Cytochrome b-c1 complex subunit 7 (I79_020129) in Cricetulus griseus

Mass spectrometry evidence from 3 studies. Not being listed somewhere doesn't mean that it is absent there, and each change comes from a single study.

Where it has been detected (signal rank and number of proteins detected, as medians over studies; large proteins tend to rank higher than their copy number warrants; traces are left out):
• CHO-K1GS cells	rank 980 of 4700 (1 study)
• CHO-K1 cells	rank 2300 of 5000 (2 studies, 1900 to 2800)

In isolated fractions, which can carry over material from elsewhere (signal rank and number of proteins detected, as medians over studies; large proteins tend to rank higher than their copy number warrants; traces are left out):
• CHO cells, subcellular fractions pooled	rank 1100 of 4600 (1 study)